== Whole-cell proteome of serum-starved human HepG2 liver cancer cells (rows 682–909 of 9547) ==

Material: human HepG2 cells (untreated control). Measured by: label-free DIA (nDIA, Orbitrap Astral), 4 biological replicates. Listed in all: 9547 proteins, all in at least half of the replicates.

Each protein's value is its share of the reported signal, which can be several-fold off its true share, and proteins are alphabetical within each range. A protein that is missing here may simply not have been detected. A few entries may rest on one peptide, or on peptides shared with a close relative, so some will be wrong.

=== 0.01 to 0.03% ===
* AARS1 [P49588]
* ABHD14B [Q96IU4]
* ACADSB [P45954]
* ACOT13 [Q9NPJ3]
* ACOT7 [O00154]
* ACSL4 [O60488]
* ACTR3 [P61158]
* ACY1 [Q03154]
* ADK [P55263]
* ADSL [P30566]
* AHSA1 [O95433]
* AIMP2 [Q13155]
* AK4 [P27144]
* ALDH1A2 [O94788]
* ANXA2P2 [A6NMY6]
* AP1B1 [Q10567]
* API5 [Q9BZZ5]
* APOE [P02649]
* ARF6 [P62330]
* ARL8B [Q9NVJ2]
* ARPC1B [O15143]
* ARPC2 [O15144]
* ARPC5 [O15511]
* ASNS [P08243]
* ATAD3A [Q9NVI7]
* ATP5F1D [P30049]
* ATP6V1G2 [O95670]
* BLMH [Q13867]
* BOLA2 [Q9H3K6]
* BUB3 [O43684]
* C1R [P00736]
* CAPRIN1 [Q14444]
* CAT [P04040]
* CCAR2 [Q8N163]
* CDC42 [P60953]
* CFL2 [Q9Y281]
* CIRBP [Q14011]
* CLIC4 [Q9Y696]
* CLTA [P09496]
* CMPK1 [P30085]
* COMT [P21964]
* COPB1 [P53618]
* COPZ1 [P61923]
* COX7A2 [P14406]
* CPOX [P36551]
* CPSF6 [Q16630]
* CTNNB1 [P35222]
* CTSA [P10619]
* CTTN [Q14247]
* CYB5B [O43169]
* CYC1 [P08574]
* DAP3 [P51398]
* DBN1 [Q16643]
* DCXR [Q7Z4W1]
* DDX1 [Q92499]
* DDX3X [O00571]
* DEK [P35659]
* DHX15 [O43143]
* DLAT [P10515]
* DNAJA1 [P31689]
* ECHS1 [P30084]
* ECI1 [P42126]
* ECI2 [O75521]
* EHD3 [Q9NZN3]
* EIF1 [P41567]
* EIF1AY [O14602]
* EIF2S3 [P41091]
* EIF3C [Q99613]
* EIF3D [O15371]
* EIF3E [P60228]
* EIF3F [O00303]
* EIF3I [Q13347]
* EIF3K [Q9UBQ5]
* EIF4E [P06730]
* EIF5 [P55010]
* EIF5B [O60841]
* ELAVL1 [Q15717]
* EPHX1 [P07099]
* EPRS1 [P07814]
* ERLIN2 [O94905]
* ERP44 [Q9BS26]
* ESYT1 [Q9BSJ8]
* FARSA [Q9Y285]
* FARSB [Q9NSD9]
* FKBP10 [Q96AY3]
* G3BP1 [Q13283]
* G3BP2 [Q9UN86]
* GALK1 [P51570]
* GAR1 [Q9NY12]
* GET3 [O43681]
* GFPT1 [Q06210]
* GFPT2 [O94808]
* GLS [O94925]
* GRHPR [Q9UBQ7]
* GRPEL1 [Q9HAV7]
* GSPT1 [P15170]
* GTF2I [P78347]
* HACD3 [Q9P035]
* HARS1 [P12081]
* HEATR1 [Q9H583]
* HEXB [P07686]
* HPRT1 [P00492]
* HSPB1 [P04792]
* IARS2 [Q9NSE4]
* IGF2BP2 [Q9Y6M1]
* IGF2BP3 [O00425]
* IMMT [Q16891]
* IQGAP1 [P46940]
* ITGB1 [P05556]
* KARS1 [Q15046]
* KIF5B [P33176]
* LARS1 [Q9P2J5]
* LSM2 [Q9Y333]
* LSM3 [P62310]
* LTA4H [P09960]
* MPST [P25325]
* MTCH2 [Q9Y6C9]
* MTHFD2 [P13995]
* MYBBP1A [Q9BQG0]
* NAT10 [Q9H0A0]
* NDUFA10 [O95299]
* NDUFA8 [P51970]
* NDUFS1 [P28331]
* NMT1 [P30419]
* NOLC1 [Q14978]
* NOP56 [O00567]
* NSFL1C [Q9UNZ2]
* NUP93 [Q8N1F7]
* OAT [P04181]
* OSTC [Q9NRP0]
* PABPC3 [Q9H361]
* PAFAH1B3 [Q15102]
* PCNA [P12004]
* PDHB [P11177]
* PFDN2 [Q9UHV9]
* PFDN6 [O15212]
* PFKL [P17858]
* PGAM5 [Q96HS1]
* PGRMC2 [O15173]
* PLEC [Q15149]
* PLOD2 [O00469]
* PLOD3 [O60568]
* PMM2 [O15305]
* PNP [P00491]
* PPP2CA [P67775]
* PRDM8 [Q9NQV8]
* PRPF8 [Q6P2Q9]
* PSMA2 [P25787]
* PSMB4 [P28070]
* PSMC2 [P35998]
* PSMC4 [P43686]
* PSMD14 [O00487]
* PSMD6 [Q15008]
* PSMD7 [P51665]
* PSMD8 [P48556]
* PSPH [P78330]
* PTPA [Q15257]
* RAB1A [P62820]
* RAB5C [P51148]
* RAB6B [Q9NRW1]
* RAD23A [P54725]
* RANBP1 [P43487]
* RBM14 [Q96PK6]
* RCC1 [P18754]
* RCC2 [Q9P258]
* RCN1 [Q15293]
* RNPS1 [Q15287]
* RPL32 [P62910]
* RPL7L1 [Q6DKI1]
* RPS6KA3 [P51812]
* RTN3 [O95197]
* RTRAF [Q9Y224]
* S100A10 [P60903]
* S100P [P25815]
* SAFB2 [Q14151]
* SARNP [P82979]
* SCFD1 [Q8WVM8]
* SDHA [P31040]
* SEC61A1 [P61619]
* SEPTIN11 [Q9NVA2]
* SEPTIN2 [Q15019]
* SEPTIN7 [Q16181]
* SF3A3 [Q12874]
* SKP1 [P63208]
* SLC25A1 [P53007]
* SLC25A10 [Q9UBX3]
* SLC25A11 [Q02978]
* SLC25A4 [P12235]
* SNRNP200 [O75643]
* SNRPGP15 [A8MWD9]
* SNX1 [Q13596]
* SORD [Q00796]
* SPCS2 [Q15005]
* SRP9 [P49458]
* SRRM2 [Q9UQ35]
* SRSF6 [Q13247]
* SRSF9 [Q13242]
* STAU1 [O95793]
* STOML2 [Q9UJZ1]
* STRAP [Q9Y3F4]
* STT3A [P46977]
* TARS3 [A2RTX5]
* TECR [Q9NZ01]
* TICRR [Q7Z2Z1]
* TIMM44 [O43615]
* TKFC [Q3LXA3]
* TLN1 [Q9Y490]
* TMED9 [Q9BVK6]
* TMEM33 [P57088]
* TMSB4X [P62328]
* TRA2B [P62995]
* TST [Q16762]
* TXNDC12 [O95881]
* U2AF1 [Q01081]
* U2SURP [O15042]
* UMPS [P11172]
* UQCRFS1P1 [P0C7P4]
* USO1 [O60763]
* VCL [P18206]
* VPS26A [O75436]
* VPS35 [Q96QK1]
* WARS1 [P23381]
* WDR43 [Q15061]
* WDR77 [Q9BQA1]
* XPO1 [O14980]
* XRN2 [Q9H0D6]
* YWHAH [Q04917]
* ZYX [Q15942]